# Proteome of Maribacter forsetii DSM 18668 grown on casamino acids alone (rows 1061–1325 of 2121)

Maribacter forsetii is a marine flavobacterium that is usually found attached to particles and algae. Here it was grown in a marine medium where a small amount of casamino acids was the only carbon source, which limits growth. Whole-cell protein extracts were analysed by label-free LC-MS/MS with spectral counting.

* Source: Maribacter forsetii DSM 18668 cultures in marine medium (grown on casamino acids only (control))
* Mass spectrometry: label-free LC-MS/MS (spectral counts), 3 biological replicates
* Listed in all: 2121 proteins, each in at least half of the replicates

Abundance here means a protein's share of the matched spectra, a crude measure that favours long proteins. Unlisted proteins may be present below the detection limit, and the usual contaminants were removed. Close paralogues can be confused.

| id | protein name | share (ppm) |
| --- | --- | --- |
| WP_051941759.1 | ATP-binding protein | 250 |
| WP_036153979.1 | SDR family oxidoreductase | 250 |
| WP_036156372.1 | SDR family oxidoreductase | 250 |
| WP_036157237.1 | TonB-dependent receptor | 250 |
| WP_036151197.1 | AraC family transcriptional regulator | 250 |
| WP_036153719.1 | YfhO family protein | 250 |
| WP_036154804.1 | ThuA domain-containing protein | 250 |
| WP_036154747.1 | lipocalin family protein | 240 |
| WP_036157910.1 | galactose mutarotase | 240 |
| WP_036156171.1 | GatB/YqeY domain-containing protein | 240 |
| WP_036153153.1 | glycosyltransferase | 240 |
| WP_036155385.1 | cytochrome-c oxidase, cbb3-type subunit I | 240 |
| WP_036155209.1 | LytTR family DNA-binding domain-containing protein | 240 |
| WP_036155643.1 | NADP-dependent oxidoreductase | 240 |
| WP_036152220.1 | aldo/keto reductase | 230 |
| WP_036156832.1 | LPS export ABC transporter periplasmic protein LptC | 230 |
| WP_036157247.1 | nitrilase family protein | 230 |
| WP_036150550.1 | OsmC family protein | 230 |
| WP_027068115.1 | biopolymer transporter ExbD | 230 |
| WP_036156742.1 | TolC family protein | 230 |
| WP_036155196.1 | sigma-70 family RNA polymerase sigma factor | 230 |
| WP_036155730.1 | bifunctional pyr operon transcriptional regulator/uracil phosphoribosyltransferase PyrR | 230 |
| WP_036157103.1 | DUF3127 domain-containing protein | 230 |
| WP_036156550.1 | DNA phosphorothioation-dependent restriction protein DptF | 230 |
| WP_036156384.1 |  | 230 |
| WP_036157015.1 | tRNA (guanosine(46)-N7)-methyltransferase TrmB | 230 |
| WP_036151863.1 | copper homeostasis protein CutC | 230 |
| WP_036157393.1 | DUF58 domain-containing protein | 230 |
| WP_036154332.1 | bifunctional hydroxymethylpyrimidine kinase/phosphomethylpyrimidine kinase | 230 |
| WP_036154433.1 | SDR family oxidoreductase | 230 |
| WP_071340023.1 | DUF4295 domain-containing protein | 230 |
| WP_036152564.1 | hypothetical protein | 230 |
| WP_036151687.1 | hypothetical protein | 230 |
| WP_036155992.1 | RluA family pseudouridine synthase | 230 |
| WP_036154139.1 | ABC transporter ATP-binding protein | 230 |
| WP_036157299.1 | arsenate reductase | 230 |
| WP_157486556.1 | LLM class flavin-dependent oxidoreductase | 230 |
| WP_036154073.1 | START-like domain-containing protein | 230 |
| WP_036154959.1 | TonB-dependent receptor | 230 |
| WP_036155074.1 | hypothetical protein | 230 |
| WP_036152980.1 | glycosyltransferase family 2 protein | 230 |
| WP_245233061.1 | glycoside hydrolase family 32 protein | 230 |
| WP_036155772.1 | NAD(P)/FAD-dependent oxidoreductase | 230 |
| WP_036155438.1 | MoxR family ATPase | 230 |
| WP_036152817.1 | putative metal-dependent hydrolase | 230 |
| WP_036158279.1 | DUF4835 family protein | 230 |
| WP_036156757.1 | FAD-binding oxidoreductase | 230 |
| WP_036156651.1 | transglutaminase family protein | 230 |
| WP_036158752.1 | DUF547 domain-containing protein | 230 |
| WP_036150721.1 | bifunctional precorrin-2 dehydrogenase/sirohydrochlorin ferrochelatase | 230 |
| WP_036153517.1 | glycoside hydrolase family 3 N-terminal domain-containing protein | 230 |
| WP_036150617.1 | riboflavin synthase | 230 |
| WP_036155981.1 | tryptophan synthase subunit alpha | 230 |
| WP_036151195.1 | glutamyl-tRNA reductase | 230 |
| WP_036151428.1 | CBS domain-containing protein | 230 |
| WP_036153145.1 | tetratricopeptide repeat protein | 230 |
| WP_036157541.1 | response regulator | 220 |
| WP_084684638.1 | T9SS type B sorting domain-containing protein | 220 |
| WP_036150830.1 | GNAT family N-acetyltransferase | 220 |
| WP_036153101.1 | MerR family transcriptional regulator | 220 |
| WP_036151176.1 | ABC transporter ATP-binding protein | 220 |
| WP_036155844.1 | DUF3999 family protein | 220 |
| WP_036151237.1 | S41 family peptidase | 220 |
| WP_036151268.1 | DUF1080 domain-containing protein | 220 |
| WP_036151869.1 | thioredoxin family protein | 220 |
| WP_036155913.1 | DUF4369 domain-containing protein | 220 |
| WP_036151804.1 | asparaginase | 220 |
| WP_036155330.1 | PspC domain-containing protein | 220 |
| WP_036156407.1 | glutamate synthase subunit beta | 220 |
| WP_036155919.1 | isopentenyl-diphosphate Delta-isomerase | 220 |
| WP_036154948.1 | endolytic transglycosylase MltG | 220 |
| WP_036153283.1 | HAD family hydrolase | 220 |
| WP_036156976.1 | ABC transporter ATP-binding protein | 220 |
| WP_036152791.1 | nucleotide exchange factor GrpE | 220 |
| WP_036155680.1 | YebC/PmpR family DNA-binding transcriptional regulator | 220 |
| WP_051941677.1 | DUF1566 domain-containing protein | 220 |
| WP_036152600.1 | 50S ribosomal protein L11 methyltransferase | 220 |
| WP_051941901.1 | PAS domain-containing sensor histidine kinase | 220 |
| WP_036150889.1 | DNA polymerase III subunit | 220 |
| WP_036157269.1 | tryptophan 2,3-dioxygenase family protein | 220 |
| WP_036153108.1 | aldehyde dehydrogenase (NADP(+)) | 220 |
| WP_036151824.1 | MMPL family transporter | 220 |
| WP_036152822.1 | thioredoxin family protein | 220 |
| WP_036157377.1 | amylosucrase | 220 |
| WP_051941697.1 | immunoglobulin domain-containing protein | 220 |
| WP_036154755.1 | DUF1835 domain-containing protein | 220 |
| WP_036154075.1 | aminotransferase class IV | 220 |
| WP_036153086.1 | aspartate aminotransferase family protein | 220 |
| WP_036156810.1 | 5'/3'-nucleotidase SurE | 220 |
| WP_036158508.1 | pyridoxamine 5'-phosphate oxidase | 220 |
| WP_051941700.1 | SPOR domain-containing protein | 220 |
| WP_036156228.1 | gliding motility protein GldC | 220 |
| WP_036152334.1 | DUF4132 domain-containing protein | 220 |
| WP_036156145.1 | 16S rRNA (guanine(527)-N(7))-methyltransferase RsmG | 220 |
| WP_036153496.1 | N-acetylglucosamine kinase | 220 |
| WP_051941916.1 | patatin-like phospholipase family protein | 220 |
| WP_036151803.1 | TatD family hydrolase | 220 |
| WP_036150879.1 | gliding motility-associated C-terminal domain-containing protein | 210 |
| WP_036153923.1 | alpha-isopropylmalate synthase regulatory domain-containing protein | 210 |
| WP_036158063.1 | M1 family aminopeptidase | 210 |
| WP_157486559.1 | hypothetical protein | 210 |
| WP_036156890.1 | aminotransferase class III-fold pyridoxal phosphate-dependent enzyme | 210 |
| WP_167333125.1 | class I mannose-6-phosphate isomerase | 210 |
| WP_036155953.1 | 30S ribosomal protein S21 | 210 |
| WP_036156048.1 | Nif3-like dinuclear metal center hexameric protein | 210 |
| WP_036154232.1 | imidazole glycerol phosphate synthase subunit HisF | 210 |
| WP_036154761.1 | response regulator | 210 |
| WP_036153560.1 | histidinol-phosphatase | 210 |
| WP_036153765.1 | adenosine deaminase | 210 |
| WP_036158719.1 | hypothetical protein | 210 |
| WP_036156029.1 | UDP-N-acetylmuramate dehydrogenase | 210 |
| WP_036154381.1 | VWA domain-containing protein | 210 |
| WP_036150996.1 | polymer-forming cytoskeletal protein | 210 |
| WP_036152760.1 | formyltetrahydrofolate deformylase | 210 |
| WP_036154553.1 | nitroreductase family protein | 210 |
| WP_036155266.1 | DEAD/DEAH box helicase | 210 |
| WP_036153704.1 | oligopeptidase B | 210 |
| WP_036155901.1 | AraC family transcriptional regulator | 200 |
| WP_036155341.1 | LytTR family DNA-binding domain-containing protein | 200 |
| WP_036154821.1 | TlpA disulfide reductase family protein | 200 |
| WP_036153859.1 | cytochrome c biogenesis protein CcdA | 200 |
| WP_027065618.1 | 50S ribosomal protein L32 | 200 |
| WP_157486483.1 | gliding motility-associated C-terminal domain-containing protein | 200 |
| WP_036150821.1 | SH3 domain-containing C40 family peptidase | 200 |
| WP_051941898.1 | BLUF domain-containing protein | 200 |
| WP_036153629.1 | 2-succinyl-5-enolpyruvyl-6-hydroxy-3-cyclohexene-1-carboxylic-acid synthase | 200 |
| WP_036153462.1 | anhydro-N-acetylmuramic acid kinase | 200 |
| WP_036155535.1 | malate dehydrogenase (quinone) | 200 |
| WP_036155736.1 | galactose oxidase | 200 |
| WP_084684688.1 | DUF2314 domain-containing protein | 200 |
| WP_036157471.1 | ribonuclease III | 200 |
| WP_245232999.1 | MG2 domain-containing protein | 200 |
| WP_036153511.1 | (Fe-S)-binding protein | 200 |
| WP_036158122.1 | hypothetical protein | 200 |
| WP_036155299.1 | LysR substrate-binding domain-containing protein | 200 |
| WP_209435200.1 | response regulator | 200 |
| WP_036154455.1 | hypothetical protein | 200 |
| WP_036151213.1 | ATP-binding protein | 200 |
| WP_036155353.1 | hypothetical protein | 200 |
| WP_036158013.1 | Gfo/Idh/MocA family oxidoreductase | 200 |
| WP_036151522.1 | aspartate kinase | 200 |
| WP_036154159.1 | acyl-CoA reductase | 200 |
| WP_051941717.1 | haloacid dehalogenase type II | 200 |
| WP_036155780.1 | lysophospholipid acyltransferase family protein | 200 |
| WP_036153185.1 | hypothetical protein | 200 |
| WP_036155645.1 | NADPH:quinone oxidoreductase family protein | 200 |
| WP_051941843.1 | hypothetical protein | 200 |
| WP_084684691.1 | AAA domain-containing protein | 200 |
| WP_036151962.1 | type IX secretion system membrane protein PorP/SprF | 200 |
| WP_036154870.1 | YggS family pyridoxal phosphate-dependent enzyme | 200 |
| WP_036152834.1 | ABC transporter ATP-binding protein | 200 |
| WP_036154362.1 | DUF2911 domain-containing protein | 200 |
| WP_036153117.1 | heme NO-binding domain-containing protein | 200 |
| WP_036156245.1 | 23S rRNA (adenine(2503)-C(2))-methyltransferase RlmN | 190 |
| WP_036152688.1 | inositol oxygenase family protein | 190 |
| WP_036157007.1 | sigma-54 dependent transcriptional regulator | 190 |
| WP_036158277.1 | SsrA-binding protein SmpB | 190 |
| WP_036151275.1 | DUF6503 family protein | 190 |
| WP_036154878.1 | gluconokinase | 190 |
| WP_036155676.1 | glutaminase | 190 |
| WP_036156016.1 | phosphatidylserine decarboxylase family protein | 190 |
| WP_051941797.1 | hypothetical protein | 190 |
| WP_036155029.1 | mechanosensitive ion channel | 190 |
| WP_036155333.1 | dipeptide epimerase | 190 |
| WP_051941875.1 | aminotransferase class IV | 190 |
| WP_036152240.1 | hypothetical protein | 190 |
| WP_036155153.1 | DNA starvation/stationary phase protection protein | 190 |
| WP_051941765.1 | putative phage abortive infection protein | 190 |
| WP_051941657.1 | response regulator transcription factor | 190 |
| WP_036158833.1 | phosphoribosylglycinamide formyltransferase | 190 |
| WP_036153422.1 | DNA replication and repair protein RecF | 190 |
| WP_036151425.1 | M28 family peptidase | 190 |
| WP_036156437.1 | hypothetical protein | 190 |
| WP_036152591.1 | DoxX family protein | 190 |
| WP_036151181.1 | PhzF family phenazine biosynthesis protein | 190 |
| WP_036154543.1 | patatin-like phospholipase family protein | 190 |
| WP_036153701.1 | YbaB/EbfC family nucleoid-associated protein | 190 |
| WP_036153669.1 | MBL fold metallo-hydrolase | 190 |
| WP_036154538.1 | NAD(P)H-dependent oxidoreductase | 190 |
| WP_036150572.1 | 16S rRNA (cytidine(1402)-2'-O)-methyltransferase | 190 |
| WP_036150496.1 |  | 190 |
| WP_084684639.1 | methylmalonyl Co-A mutase-associated GTPase MeaB | 190 |
| WP_036156970.1 | PH domain-containing protein | 190 |
| WP_036157387.1 | aldo/keto reductase | 190 |
| WP_036151416.1 | hypothetical protein | 190 |
| WP_036156600.1 | DsrE family protein | 190 |
| WP_036154462.1 | LytTR family DNA-binding domain-containing protein | 190 |
| WP_036156750.1 | hypothetical protein | 190 |
| WP_036156279.1 | homocysteine S-methyltransferase family protein | 190 |
| WP_036155850.1 | nitroreductase family protein | 190 |
| WP_036154866.1 | Gfo/Idh/MocA family oxidoreductase | 190 |
| WP_081819435.1 | arsenosugar biosynthesis-associated peroxidase-like protein | 190 |
| WP_036151249.1 | LytTR family DNA-binding domain-containing protein | 190 |
| WP_036155264.1 | FAD-binding protein | 190 |
| WP_036157062.1 | ferritin | 180 |
| WP_036150718.1 | DUF4202 domain-containing protein | 180 |
| WP_036154745.1 | OmpA family protein | 180 |
| WP_036152004.1 | alpha/beta fold hydrolase | 180 |
| WP_036155704.1 | RsmD family RNA methyltransferase | 180 |
| WP_036156409.1 | putative porin | 180 |
| WP_036150772.1 | 30S ribosome-binding factor RbfA | 180 |
| WP_036153375.1 | RNA methyltransferase | 180 |
| WP_036152617.1 | NUDIX domain-containing protein | 180 |
| WP_036154081.1 | RecQ family ATP-dependent DNA helicase | 180 |
| WP_036155359.1 | amidohydrolase family protein | 180 |
| WP_036155077.1 | lytic transglycosylase domain-containing protein | 180 |
| WP_036155907.1 | DUF5916 domain-containing protein | 180 |
| WP_036154220.1 | histidinol-phosphate transaminase | 180 |
| WP_036151036.1 | peptidoglycan DD-metalloendopeptidase family protein | 180 |
| WP_036153260.1 | phosphoribosyltransferase family protein | 180 |
| WP_036152468.1 | DUF1611 domain-containing protein | 180 |
| WP_036155043.1 | S41 family peptidase | 180 |
| WP_036156084.1 | O-methyltransferase | 180 |
| WP_036154818.1 | hypothetical protein | 180 |
| WP_036151225.1 | HD domain-containing protein | 180 |
| WP_036153170.1 | NAD-dependent epimerase/dehydratase family protein | 180 |
| WP_036156137.1 | DUF5103 domain-containing protein | 180 |
| WP_036151355.1 | LacI family DNA-binding transcriptional regulator | 180 |
| WP_036156777.1 | hypothetical protein | 180 |
| WP_036156663.1 | fumarylacetoacetase | 180 |
| WP_036155514.1 | sugar phosphate isomerase/epimerase | 180 |
| WP_036154492.1 | putative quinol monooxygenase | 180 |
| WP_084684681.1 | bifunctional diaminohydroxyphosphoribosylaminopyrimidine deaminase/5-amino-6-(5-phosphoribosylamino)uracil reductase RibD | 180 |
| WP_036151380.1 | methylmalonyl-CoA mutase subunit beta | 180 |
| WP_036150948.1 | exopolysaccharide biosynthesis polyprenyl glycosylphosphotransferase | 170 |
| WP_036155518.1 | LacI family DNA-binding transcriptional regulator | 170 |
| WP_245233004.1 | DUF192 domain-containing protein | 170 |
| WP_036151403.1 | decarboxylase | 170 |
| WP_036151286.1 | 1-deoxy-D-xylulose-5-phosphate synthase | 170 |
| WP_036154885.1 | glycosyltransferase | 170 |
| WP_036152583.1 | ABC transporter ATP-binding protein | 170 |
| WP_036157272.1 | excinuclease ABC subunit UvrC | 170 |
| WP_036155161.1 | carbonate dehydratase | 170 |
| WP_036153280.1 | TonB-dependent receptor | 170 |
| WP_036156843.1 | FAD/NAD(P)-binding oxidoreductase | 170 |
| WP_036154437.1 | DUF2490 domain-containing protein | 170 |
| WP_036151308.1 | TolC family protein | 170 |
| WP_036155375.1 | ribose-5-phosphate isomerase RpiA | 170 |
| WP_036156275.1 | methylenetetrahydrofolate reductase | 170 |
| WP_036154279.1 | DUF2461 domain-containing protein | 170 |
| WP_036154140.1 | GTP cyclohydrolase I FolE | 170 |
| WP_036153475.1 | PQQ-dependent sugar dehydrogenase | 170 |
| WP_036156917.1 | diphosphomevalonate decarboxylase | 170 |
| WP_036152590.1 | DUF1599 domain-containing protein | 170 |
| WP_036157208.1 | F0F1 ATP synthase subunit epsilon | 170 |
| WP_036153520.1 | N-acetyl-alpha-D-glucosaminyl L-malate synthase BshA | 170 |
| WP_036151364.1 | glycerate kinase | 170 |
| WP_036155499.1 | hypothetical protein | 170 |
| WP_036154508.1 | SDR family NAD(P)-dependent oxidoreductase | 170 |
| WP_036153678.1 | TonB-dependent receptor | 170 |
| WP_036152653.1 | lipid-binding SYLF domain-containing protein | 170 |
| WP_036152116.1 | replication-associated recombination protein A | 170 |
| WP_036152471.1 | dipeptide epimerase | 170 |
| WP_245233048.1 | iron-containing alcohol dehydrogenase family protein | 170 |
| WP_036155310.1 | M81 family metallopeptidase | 170 |
| WP_157486487.1 | hypothetical protein | 170 |
| WP_036155994.1 | PASTA domain-containing protein | 170 |
| WP_051941734.1 | arylesterase | 170 |
| WP_084684692.1 | DUF4832 domain-containing protein | 170 |
| WP_036156963.1 | D-TA family PLP-dependent enzyme | 170 |
| WP_036158743.1 | peptide-methionine (R)-S-oxide reductase MsrB | 170 |
| WP_036151265.1 | ASCH domain-containing protein | 170 |
| WP_036154179.1 | DinB family protein | 170 |
| WP_036154244.1 | glycoside hydrolase family 2 TIM barrel-domain containing protein | 170 |
| WP_036154194.1 | HD domain-containing protein | 170 |